**ALDH18A1 (Delta-1-pyrroline-5-carboxylate synthase), Sus scrofa**

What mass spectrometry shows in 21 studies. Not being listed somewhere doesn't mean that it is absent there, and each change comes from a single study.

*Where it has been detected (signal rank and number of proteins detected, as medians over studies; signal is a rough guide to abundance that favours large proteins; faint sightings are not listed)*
• anterior pituitary cells [rank 190 of 6400 (1 study)]
• IPEC-J2 cells (Sus scrofa with Salmonella enterica) [rank 320 of 2100 (1 study)]
• pancreatic ductal organoids [rank 740 of 8300 (1 study)]
• jejunum [rank 300 of 1300 (1 study)]
• liver [rank 690 of 5600 (1 study)]
• IPEC-J2 cells [rank 420 of 2000 (1 study)]
• duodenum [rank 580 of 3500 (1 study)]
• pancreas [rank 810 of 6500 (2 studies, 310 to 1300)]
• pituitary gland [rank 900 of 6400 (1 study)]
• jejunum [rank 660 of 3500 (1 study)]
• distal colon [rank 680 of 3200 (1 study)]
• ileum [rank 820 of 3300 (1 study)]
• proximal colon [rank 860 of 3500 (1 study)]
• cecum [rank 880 of 3500 (1 study)]
• left atrium [rank 1100 of 5200 (1 study)]
• jejunum (Sus scrofa domesticus with Porcine epidemic diarrhea virus) [rank 540 of 1300 (1 study)]
• kidney [rank 930 of 3300 (1 study)]
• granulosa cells [rank 1000 of 3700 (2 studies, 330 to 1700)]
• right atrium [rank 1200 of 5200 (1 study)]
• left ventricle [rank 1400 of 5000 (1 study)]
• endometrium [rank 1500 of 5100 (1 study)]
• airway leukocytes [rank 1100 of 2400 (1 study)]
• heart left ventricle [rank 1400 of 3500 (1 study)]
• stomach pylorus [rank 1300 of 3000 (1 study)]
• peripheral blood mononuclear cells [rank 1300 of 2800 (1 study)]
• caudate nucleus [rank 1800 of 5100 (1 study)]
• cerebral cortex [rank 1700 of 4600 (1 study)]
• right ventricle [rank 2000 of 5000 (1 study)]
• lung [rank 2700 of 4600 (1 study)]
• lung [rank 3200 of 6100 (1 study)]

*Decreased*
• 240 days vs 60 days of age, in backfat of Ningxiang barrow pigs: 1.3x (n=3)
• 360 days vs 60 days of age, in backfat of Ningxiang barrow pigs: 1.4x (n=3)
• PEDV infection vs uninfected control, in jejunum of 7-day-old piglets: 2.2x (n=7)